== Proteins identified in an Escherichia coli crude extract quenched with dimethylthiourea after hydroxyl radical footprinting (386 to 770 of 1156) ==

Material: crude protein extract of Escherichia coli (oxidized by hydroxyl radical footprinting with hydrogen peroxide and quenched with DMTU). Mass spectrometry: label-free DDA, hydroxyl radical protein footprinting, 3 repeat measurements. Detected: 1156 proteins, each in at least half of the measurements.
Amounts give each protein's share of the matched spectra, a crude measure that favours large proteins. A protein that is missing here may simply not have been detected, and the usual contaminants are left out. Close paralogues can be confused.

• gcvT – Aminomethyltransferase  0.056%
• murC – UDP-N-acetylmuramate--L-alanine ligase  0.056%
• ECBD_1573 – Uncharacterized protein  0.056%
• ECBD_2951 – Uncharacterized protein  0.056%
• ECBD_2008 – Glutathione S-transferase domain protein  0.055%
• lepA – Elongation factor 4  0.055%
• secD – Protein translocase subunit SecD  0.055%
• ECBD_3470 – Penicillin-binding protein 1B  0.055%
• ECBD_0945 – (P)ppGpp synthetase I, SpoT/RelA  0.055%
• ECBD_3988 – UPF0337 protein YjbJ  0.055%
• ECBD_0490 – Biotin carboxyl carrier protein of acetyl-CoA carboxylase  0.055%
• ECBD_1050 – DNA-binding protein  0.055%
• ECBD_1824 – PTS system mannose-specific EIIAB component  0.054%
• surA – Chaperone SurA  0.054%
• murA – UDP-N-acetylglucosamine 1-carboxyvinyltransferase  0.054%
• ECBD_4100 – Flavodoxin/ferredoxin--NADP reductase  0.054%
• ECBD_2991 – PhoH family protein  0.054%
• dcrB – Inner membrane lipoprotein DcrB  0.054%
• yeeX – UPF0265 protein YeeX  0.054%
• hisF – Imidazole glycerol phosphate synthase subunit HisF  0.054%
• ECBD_1744 – Trehalose-6-phosphate synthase  0.054%
• pyrC – Dihydroorotase  0.054%
• ECBD_0549 – Mammalian cell entry related domain protein  0.054%
• ECBD_0982 – Peptidase M23  0.053%
• ECBD_1165 – Sulfurtransferase  0.053%
• ECBD_2032 – Uncharacterized protein  0.053%
• bipA – 50S ribosomal subunit assembly factor BipA  0.052%
• ECBD_4172 – Uncharacterized protein  0.052%
• uvrB – UvrABC system protein B  0.052%
• ECBD_2644 – Mammalian cell entry related domain protein  0.052%
• ECBD_1392 – Uncharacterized protein  0.052%
• argI – Ornithine carbamoyltransferase  0.052%
• aroA – 3-phosphoshikimate 1-carboxyvinyltransferase  0.052%
• rpsU – 30S ribosomal protein S21  0.052%
• ECBD_3896 – Transcriptional regulator, TetR family  0.051%
• ffh – Signal recognition particle protein  0.051%
• rpsO – 30S ribosomal protein S15  0.051%
• menB – 1,4-dihydroxy-2-naphthoyl-CoA synthase  0.051%
• ECBD_1616 – Glucose-1-phosphate thymidylyltransferase  0.051%
• hisH – Imidazole glycerol phosphate synthase subunit HisH  0.051%
• cysN – Sulfate adenylyltransferase subunit 1  0.051%
• rpsQ – 30S ribosomal protein S17  0.05%
• argC – N-acetyl-gamma-glutamyl-phosphate reductase  0.05%
• infC – Translation initiation factor IF-3  0.05%
• murD – UDP-N-acetylmuramoylalanine--D-glutamate ligase  0.05%
• ECBD_0082 – YicC domain protein  0.05%
• ECBD_0114 – Rhodanese domain protein  0.05%
• hscA – Chaperone protein HscA  0.05%
• der  0.05%
• atpC – ATP synthase epsilon chain  0.05%
• gshA – Glutamate--cysteine ligase  0.049%
• ECBD_1987 – Superoxide dismutase  0.049%
• ECBD_0533 – Glyoxalase  0.049%
• ECBD_0890 – Aldo/keto reductase  0.049%
• purF – Amidophosphoribosyltransferase  0.049%
• ECBD_3796 – Anaerobic ribonucleoside-triphosphate reductase  0.049%
• fucU – L-fucose mutarotase  0.049%
• ECBD_2043 – NAD(P) transhydrogenase subunit alpha  0.049%
• argB – Acetylglutamate kinase  0.048%
• hisA – 1-(5-phosphoribosyl)-5-[(5-phosphoribosylamino)methylideneamino] imidazole-4-carboxamide isomerase  0.048%
• purE – N5-carboxyaminoimidazole ribonucleotide mutase  0.048%
• dps – DNA protection during starvation protein  0.048%
• rapA – RNA polymerase-associated protein RapA  0.048%
• glgA – Glycogen synthase  0.048%
• trpB – Tryptophan synthase beta chain  0.048%
• ECBD_1359 – Phosphoesterase  0.048%
• murE – UDP-N-acetylmuramoyl-L-alanyl-D-glutamate--2,6-diaminopimelate ligase  0.048%
• amn – AMP nucleosidase  0.048%
• yajQ – UPF0234 protein YajQ  0.047%
• ECBD_2371 – YCII-related  0.047%
• ftsY – Signal recognition particle receptor FtsY  0.047%
• ECBD_0350 – NUDIX hydrolase  0.047%
• ddl – D-alanine--D-alanine ligase  0.047%
• ECBD_3419 – D-methionine ABC transporter, ATPase subunit  0.047%
• ECBD_3061 – Isochorismate synthase  0.047%
• rpmH – 50S ribosomal protein L34  0.047%
• yceH – UPF0502 protein YceH  0.046%
• guaC – GMP reductase  0.046%
• glmU – Bifunctional protein GlmU  0.046%
• fabA – 3-hydroxydecanoyl-[acyl-carrier-protein] dehydratase  0.045%
• ECBD_2740 – Putrescine-binding periplasmic protein  0.045%
• srmB – ATP-dependent RNA helicase SrmB  0.045%
• lpxC – UDP-3-O-acyl-N-acetylglucosamine deacetylase  0.045%
• ECBD_2442 – 5-carboxymethyl-2-hydroxymuconate Delta-isomerase  0.044%
• hemC – Porphobilinogen deaminase  0.044%
• lpxA – Acyl-[acyl-carrier-protein]--UDP-N-acetylglucosamine O-acyltransferase  0.044%
• glcB – Malate synthase G  0.044%
• hslV – ATP-dependent protease subunit HslV  0.044%
• ECBD_3494 – Hypoxanthine phosphoribosyltransferase  0.044%
• solA – N-methyl-L-tryptophan oxidase  0.044%
• ECBD_3226 – Ubiquinol oxidase subunit 2  0.044%
• ubiD – 3-octaprenyl-4-hydroxybenzoate carboxy-lyase  0.043%
• ECBD_1193 – Arsenate reductase  0.043%
• luxS – S-ribosylhomocysteine lyase  0.043%
• ECBD_0539 – Sigma 54 modulation protein/ribosomal protein S30EA  0.043%
• gpt – Xanthine-guanine phosphoribosyltransferase  0.043%
• fumC – Fumarate hydratase class II  0.043%
• ECBD_0836 – Glycoside hydrolase family 1  0.043%
• ibpA – Small heat shock protein IbpA  0.043%
• ECBD_3624 – Transcriptional regulator, AraC family  0.043%
• dapB – 4-hydroxy-tetrahydrodipicolinate reductase  0.043%
• yggX – Probable Fe(2+)-trafficking protein  0.043%
• ECBD_2796 – Molybdopterin molybdenumtransferase  0.043%
• ECBD_2500 – PTS system glucose-specific EIICB component  0.042%
• rsmH – Ribosomal RNA small subunit methyltransferase H  0.042%
• lldD – L-lactate dehydrogenase  0.042%
• ECBD_1560 – Fructose-bisphosphate aldolase  0.042%
• ECBD_0014 – Uncharacterized protein  0.042%
• ECBD_3045 – UspA domain protein  0.042%
• ECBD_3202 – Glycoprotein/polysaccharide metabolism  0.042%
• hscB – Co-chaperone protein HscB  0.041%
• ECBD_0302 – Oxidoreductase domain protein  0.041%
• ECBD_2343 – Aconitate hydratase  0.041%
• ECBD_0502 – Protease TldD  0.041%
• ECBD_2356 – Sua5/YciO/YrdC/YwlC family protein  0.04%
• ECBD_1941 – Phospho-2-dehydro-3-deoxyheptonate aldolase  0.04%
• ECBD_3008 – Uncharacterized protein  0.04%
• ECBD_1989 – Glutaredoxin  0.04%
• ECBD_1209 – Thioredoxin peroxidase  0.04%
• ECBD_2101 – Peptidyl-dipeptidase Dcp  0.04%
• ECBD_2509 – Malonyl CoA-acyl carrier protein transacylase  0.04%
• prmB – 50S ribosomal protein L3 glutamine methyltransferase  0.04%
• ECBD_2985 – N-acetylglucosamine-6-phosphate deacetylase  0.04%
• ECBD_1058 – Succinic semialdehyde dehydrogenase  0.04%
• ECBD_0415 – Bacterioferritin  0.04%
• ECBD_3203 – Acyl-CoA thioesterase II  0.04%
• rplW – 50S ribosomal protein L23  0.039%
• gpmI – 2,3-bisphosphoglycerate-independent phosphoglycerate mutase  0.039%
• yajC – Sec translocon accessory complex subunit YajC  0.039%
• orn – Oligoribonuclease  0.039%
• ECBD_0338 – RNA binding S1 domain protein  0.039%
• iscA – Iron-binding protein IscA  0.039%
• rsmC – Ribosomal RNA small subunit methyltransferase C  0.039%
• ECBD_2489 – DUF1471 domain-containing protein  0.039%
• ECBD_1574 – Two component transcriptional regulator, winged helix family  0.039%
• ECBD_3172 – Copper-translocating P-type ATPase  0.039%
• mtnN – 5'-methylthioadenosine/S-adenosylhomocysteine nucleosidase  0.038%
• cysH – Phosphoadenosine 5'-phosphosulfate reductase  0.038%
• psd – Phosphatidylserine decarboxylase proenzyme  0.038%
• mdoG – Glucans biosynthesis protein G  0.038%
• ECBD_2227 – ATP-dependent helicase HrpA  0.038%
• ECBD_2351 – Short-chain dehydrogenase/reductase SDR  0.038%
• ECBD_0493 – Quinone oxidoreductase, YhdH/YhfP family  0.038%
• ECBD_2117 – Aldehyde Dehydrogenase  0.038%
• kdsB – 3-deoxy-manno-octulosonate cytidylyltransferase  0.038%
• ECBD_2498 – Histidine triad (HIT) protein  0.037%
• ECBD_2044 – NAD(P) transhydrogenase subunit beta  0.037%
• ECBD_0789 – Pyridoxal phosphate homeostasis protein  0.037%
• ECBD_1879 – Putative NAD(P)H nitroreductase  0.037%
• gltS – Sodium/glutamate symporter  0.037%
• lptE – LPS-assembly lipoprotein LptE  0.037%
• ECBD_1356 – Dihydroneopterin aldolase  0.037%
• ECBD_4063 – Transcriptional regulator, LysR family  0.037%
• ECBD_0033 – Acetolactate synthase  0.037%
• ftsA – Cell division protein FtsA  0.037%
• rpmA – 50S ribosomal protein L27  0.036%
• ECBD_2809 – Outer membrane protein X  0.036%
• ECBD_1833 – Uncharacterized protein  0.036%
• ftsN – Cell division protein FtsN  0.036%
• ECBD_3703 – Isoaspartyl dipeptidase  0.036%
• speB – Agmatinase  0.036%
• atpH – ATP synthase subunit delta  0.036%
• mraZ – Transcriptional regulator MraZ  0.036%
• ECBD_3973 – Single-stranded DNA-binding protein  0.036%
• yidC – Membrane protein insertase YidC  0.036%
• ECBD_1641 – NAD-dependent epimerase/dehydratase  0.035%
• gph – Phosphoglycolate phosphatase  0.035%
• ECBD_1822 – PTS system, mannose/fructose/sorbose family, IID subunit  0.035%
• aroD – 3-dehydroquinate dehydratase  0.035%
• ECBD_3227 – Cytochrome bo(3) ubiquinol oxidase subunit 1  0.035%
• ECBD_3609 – Molybdenum cofactor synthesis domain protein  0.035%
• msrA – Peptide methionine sulfoxide reductase MsrA  0.035%
• wecB – UDP-N-acetylglucosamine 2-epimerase  0.035%
• ECBD_4078 – Iron-containing alcohol dehydrogenase  0.035%
• topA – DNA topoisomerase 1  0.035%
• truD – tRNA pseudouridine synthase D  0.035%
• ECBD_1591 – AsmA family protein  0.035%
• bamB – Outer membrane protein assembly factor BamB  0.035%
• ECBD_0715 – BOF domain-containing protein  0.035%
• ECBD_3808 – AIG2 family protein  0.035%
• corA – Magnesium transport protein CorA  0.034%
• ECBD_2424 – Phosphoenolpyruvate--glycerone phosphotransferase  0.034%
• ECBD_1349 – Cationic amino acid ABC transporter, periplasmic binding protein  0.034%
• ECBD_4101 – Universal stress protein  0.034%
• pcm – Protein-L-isoaspartate O-methyltransferase  0.034%
• ECBD_2422 – Dihydroxyacetone kinase, DhaK subunit  0.034%
• ECBD_0710 – Antibiotic biosynthesis monooxygenase  0.034%
• rlpA – Endolytic peptidoglycan transglycosylase RlpA  0.034%
• leuA – 2-isopropylmalate synthase  0.033%
• ECBD_0196 – Oligopeptide/dipeptide ABC transporter, ATPase subunit  0.033%
• ECBD_0687 – Adenylate cyclase  0.033%
• rlmM – Ribosomal RNA large subunit methyltransferase M  0.033%
• fabH – 3-oxoacyl-[acyl-carrier-protein] synthase 3  0.033%
• ECBD_3151 – Transcriptional regulator, IclR family  0.033%
• nusB – Transcription antitermination protein NusB  0.033%
• ECBD_3773 – DUF853 domain-containing protein  0.033%
• ECBD_1131 – Nitrogen regulatory protein P-II  0.033%
• rplY – 50S ribosomal protein L25  0.033%
• ECBD_2668 – Beta-lactamase domain protein  0.032%
• ECBD_1735 – Ferritin  0.032%
• glyQ – Glycine--tRNA ligase alpha subunit  0.032%
• ECBD_3088 – Efflux transporter, RND family, MFP subunit  0.032%
• ECBD_3247 – Riboflavin biosynthesis protein RibD  0.032%
• ECBD_0780 – Uncharacterized protein  0.032%
• ECBD_1993 – NADH:flavin oxidoreductase/NADH oxidase  0.032%
• ECBD_4084 – O-succinylhomoserine (Thiol)-lyase  0.032%
• ibpB – Small heat shock protein IbpB  0.031%
• yjgA – UPF0307 protein YjgA  0.031%
• dusA – tRNA-dihydrouridine(20/20a) synthase  0.031%
• trpF – Multifunctional fusion protein  0.031%
• ECBD_3818 – NmrA family protein  0.031%
• ftsE – Cell division ATP-binding protein FtsE  0.031%
• gpsA – Glycerol-3-phosphate dehydrogenase  0.031%
• ECBD_1113 – Signal peptidase I  0.031%
• atpE – ATP synthase subunit c  0.031%
• tatB – Sec-independent protein translocase protein TatB  0.031%
• ECBD_0069 – AsmA family protein  0.031%
• cysS – Cysteine--tRNA ligase  0.031%
• fadB – Fatty acid oxidation complex subunit alpha  0.031%
• lolA – Outer-membrane lipoprotein carrier protein  0.031%
• ECBD_2793 – Extracellular solute-binding protein family 5  0.03%
• rsmG – Ribosomal RNA small subunit methyltransferase G  0.03%
• dadA – D-amino acid dehydrogenase  0.03%
• glgB – 1,4-alpha-glucan branching enzyme GlgB  0.03%
• ECBD_2724 – Threonine aldolase  0.03%
• ECBD_1355 – Uncharacterized protein  0.03%
• ycdX – Probable phosphatase YcdX  0.03%
• ECBD_4304 – Phosphate-binding protein PstS  0.03%
• ECBD_0140 – Selenocysteine-specific elongation factor  0.03%
• ECBD_1631 – UDP-glucose 6-dehydrogenase  0.03%
• ECBD_1791 – YebG family protein  0.029%
• ECBD_0590 – Transport-associated  0.029%
• ECBD_2033 – Mannose-6-phosphate isomerase  0.029%
• tatA – Sec-independent protein translocase protein TatA  0.029%
• ECBD_1260 – Cysteine synthase  0.029%
• ECBD_1214 – Uncharacterized protein  0.029%
• thrB – Homoserine kinase  0.029%
• trmJ – tRNA (cytidine/uridine-2'-O-)-methyltransferase TrmJ  0.029%
• ychF – Ribosome-binding ATPase YchF  0.029%
• zapD – Cell division protein ZapD  0.029%
• ECBD_1818 – Cold-shock DNA-binding domain protein  0.029%
• ECBD_3975 – Uncharacterized protein  0.029%
• ECBD_2785 – Glutathione S-transferase domain protein  0.029%
• ndk – Nucleoside diphosphate kinase  0.029%
• dksA – RNA polymerase-binding transcription factor DksA  0.029%
• frsA – Esterase FrsA  0.028%
• nuoC – NADH-quinone oxidoreductase subunit C/D  0.028%
• ECBD_2850 – PEBP family protein  0.028%
• ECBD_4113 – MOSC domain containing protein  0.028%
• mug – G/U mismatch-specific DNA glycosylase  0.028%
• ECBD_4218 – Thioesterase superfamily protein  0.028%
• ECBD_2471 – Cupin 4 family protein  0.028%
• arnB – UDP-4-amino-4-deoxy-L-arabinose--oxoglutarate aminotransferase  0.028%
• ECBD_1151 – Inositol-1-monophosphatase  0.028%
• ECBD_0288 – Extracellular solute-binding protein family 1  0.028%
• ECBD_0303 – Pirin domain protein  0.028%
• glnD – Bifunctional uridylyltransferase/uridylyl-removing enzyme  0.028%
• ECBD_2814 – ABC transporter related  0.028%
• glnE – Bifunctional glutamine synthetase adenylyltransferase/adenylyl-removing enzyme  0.027%
• ECBD_3457 – Periplasmic serine endoprotease DegP-like  0.027%
• fucI – L-fucose isomerase  0.027%
• purK – N5-carboxyaminoimidazole ribonucleotide synthase  0.027%
• ECBD_0162 – Aminotransferase class I and II  0.027%
• ECBD_2983 – PTS system, N-acetylglucosamine-specific IIBC subunit  0.027%
• panB – 3-methyl-2-oxobutanoate hydroxymethyltransferase  0.027%
• rapZ – RNase adapter protein RapZ  0.027%
• ECBD_0400 – Peptidyl-prolyl cis-trans isomerase  0.027%
• rlmE – Ribosomal RNA large subunit methyltransferase E  0.027%
• arnC – Undecaprenyl-phosphate 4-deoxy-4-formamido-L-arabinose transferase  0.027%
• ECBD_2501 – Hydrolase, TatD family  0.027%
• yaeP – UPF0253 protein YaeP  0.027%
• ECBD_3370 – Uncharacterized protein  0.027%
• csrA – Translational regulator CsrA  0.026%
• mukB – Chromosome partition protein MukB  0.026%, seen in 2 of 3
• ECBD_0212 – Peptidase M16 domain protein  0.026%
• cdd – Cytidine deaminase  0.026%
• ECBD_1086 – T-protein  0.026%
• aroE – Shikimate dehydrogenase (NADP(+))  0.026%
• ECBD_1614 – dTDP-glucose 4,6-dehydratase  0.026%
• def – Peptide deformylase  0.026%
• tolQ – Tol-Pal system protein TolQ  0.026%
• lpxD – UDP-3-O-(3-hydroxymyristoyl)glucosamine N-acyltransferase  0.026%
• ECBD_1918 – HAD-superfamily hydrolase, subfamily IA, variant 3  0.026%
• dut – Deoxyuridine 5'-triphosphate nucleotidohydrolase  0.026%
• ECBD_3301 – S-(hydroxymethyl)glutathione dehydrogenase  0.026%
• ECBD_1997 – Superoxide dismutase  0.026%
• ECBD_4279 – Periplasmic binding protein/LacI transcriptional regulator  0.026%
• tsaC – Threonylcarbamoyl-AMP synthase  0.026%
• sufE – Cysteine desulfuration protein SufE  0.026%
• upp – Uracil phosphoribosyltransferase  0.026%
• glpK – Glycerol kinase  0.026%
• glgC – Glucose-1-phosphate adenylyltransferase  0.025%
• rcsF – Outer membrane lipoprotein RcsF  0.025%
• murG – UDP-N-acetylglucosamine--N-acetylmuramyl-(pentapeptide) pyrophosphoryl-undecaprenol N-acetylglucosamine transferase  0.025%
• ECBD_3920 – Metabolite/H+ symporter, major facilitator superfamily (MFS)  0.025%
• ECBD_2210 – Tellurite resistance protein TehB  0.025%
• aroC – Chorismate synthase  0.025%
• yaaA – UPF0246 protein YaaA  0.025%
• prfB – Peptide chain release factor 2  0.025%
• ECBD_0541 – Lipopolysaccharide export system ATP-binding protein LptB  0.025%
• ECBD_3191 – MscS Mechanosensitive ion channel  0.025%
• zipA – Cell division protein ZipA  0.025%
• rpmB – 50S ribosomal protein L28  0.025%
• ybaB – Nucleoid-associated protein YbaB  0.025%
• ECBD_2838 – Molybdopterin synthase catalytic subunit  0.025%
• ECBD_1992 – Lactoylglutathione lyase  0.025%
• pdxK – Pyridoxine/pyridoxal/pyridoxamine kinase  0.025%
• ECBD_1227 – Malate dehydrogenase (Oxaloacetate-decarboxylating) (NADP(+)), Phosphate acetyltransferase  0.025%
• ECBD_2603 – GnsAGnsB family protein  0.025%
• ECBD_2350 – Peptidase S49 domain protein  0.024%
• rpmD – 50S ribosomal protein L30  0.024%
• ECBD_2021 – Oxidoreductase domain protein  0.024%
• apt – Adenine phosphoribosyltransferase  0.024%
• ECBD_1098 – Thioredoxin  0.024%
• proQ – RNA chaperone ProQ  0.024%
• rbfA – Ribosome-binding factor A  0.024%
• ECBD_0006 – Cof-like hydrolase  0.024%
• ECBD_2514 – 7-methyl-GTP pyrophosphatase  0.024%
• ECBD_2708 – ABC transporter, CydDC cysteine exporter (CydDC-E) family, permease/ATP-binding protein CydD  0.024%
• ECBD_2042 – Uncharacterized protein  0.024%
• ECBD_1259 – Sulfate ABC transporter, ATPase subunit  0.024%
• ECBD_2987 – HAD-superfamily hydrolase, subfamily IIA  0.024%
• hisI – Histidine biosynthesis bifunctional protein HisIE  0.024%
• ECBD_1526 – Glycoside hydrolase family 3 domain protein  0.023%
• leuC – 3-isopropylmalate dehydratase large subunit  0.023%
• ECBD_4139 – Thioesterase domain protein  0.023%
• ECBD_2028 – Beta-glucuronidase  0.023%
• ECBD_1632 – Lipopolysaccharide biosynthesis protein  0.023%
• ECBD_2432 – Alanine racemase  0.023%
• purR – HTH-type transcriptional repressor PurR  0.023%
• ECBD_0735 – Short-chain dehydrogenase/reductase SDR  0.023%
• ECBD_3712 – Mannitol dehydrogenase domain protein  0.023%
• ECBD_2743 – Nitroreductase  0.023%
• ECBD_3539 – Acetolactate synthase  0.023%
• ECBD_2822 – Malate/L-lactate dehydrogenase  0.023%
• ECBD_2539 – DinI family protein  0.022%
• pyrD – Dihydroorotate dehydrogenase (quinone)  0.022%
• fabZ – 3-hydroxyacyl-[acyl-carrier-protein] dehydratase FabZ  0.022%
• mscL – Large-conductance mechanosensitive channel  0.022%
• ECBD_1813 – Transcriptional regulator, IclR family  0.022%
• rpmE – 50S ribosomal protein L31  0.022%
• ECBD_1572 – Peptidase U32  0.022%
• wecE – dTDP-4-amino-4,6-dideoxygalactose transaminase  0.022%
• ECBD_1173 – Ancillary SecYEG translocon subunit  0.022%
• rhlB – ATP-dependent RNA helicase RhlB  0.022%
• ECBD_0279 – Cell division protein FtsX  0.022%
• ECBD_1110 – Sigma E regulatory protein, MucB/RseB  0.022%
• prfC – Peptide chain release factor 3  0.022%
• ECBD_0118 – Serine acetyltransferase  0.022%
• coaD – Phosphopantetheine adenylyltransferase  0.022%
• ECBD_0065 – Uncharacterized protein  0.022%
• ispF – 2-C-methyl-D-erythritol 2,4-cyclodiphosphate synthase  0.022%, seen in 2 of 3
• ECBD_0532 – Aerobic respiration control sensor protein  0.021%, seen in 2 of 3
• ECBD_2335 – Transcriptional regulator, DeoR family  0.021%
• mnmA – tRNA-specific 2-thiouridylase MnmA  0.021%
• ECBD_1808 – Putative GAF sensor protein  0.021%
• ECBD_3822 – Peptidyl-prolyl cis-trans isomerase  0.021%
• ECBD_2284 – UspA domain protein  0.021%
• bepA – Beta-barrel assembly-enhancing protease  0.021%
• ECBD_2921 – Protein TolA  0.021%
• clpP – ATP-dependent Clp protease proteolytic subunit  0.021%
• prfA – Peptide chain release factor 1  0.021%
• fur – Ferric uptake regulation protein  0.021%
• ECBD_1629 – Phosphomannomutase  0.021%
• pyrB – Aspartate carbamoyltransferase  0.021%
• ECBD_3780 – GCN5-related N-acetyltransferase  0.021%
• pepT – Peptidase T  0.021%
• folD – Bifunctional protein FolD  0.02%
• ECBD_1095 – Phospholipase D/Transphosphatidylase  0.02%
• dtd – D-aminoacyl-tRNA deacylase  0.02%
• udk – Uridine kinase  0.02%
• proC – Pyrroline-5-carboxylate reductase  0.02%
• pth – Peptidyl-tRNA hydrolase  0.02%
• dnaA – Chromosomal replication initiator protein DnaA  0.02%
• ECBD_0844 – Thiol:disulfide interchange protein  0.02%
• ECBD_3678 – Cobalamin synthesis protein P47K  0.02%
• ECBD_0328 – Alpha-1,4 glucan phosphorylase  0.02%
• efp – Elongation factor P  0.02%
• cysI – Sulfite reductase [NADPH] hemoprotein beta-component  0.02%
• ECBD_4271 – Acetolactate synthase  0.02%
• ppsR – Phosphoenolpyruvate synthase regulatory protein  0.02%
• ECBD_2592 – Glucose-1-phosphatase  0.02%
• kdsC – 3-deoxy-D-manno-octulosonate 8-phosphate phosphatase KdsC  0.02%
• ECBD_0207 – Cyclic di-GMP-binding protein  0.02%
• ECBD_2537 – Uncharacterized protein  0.02%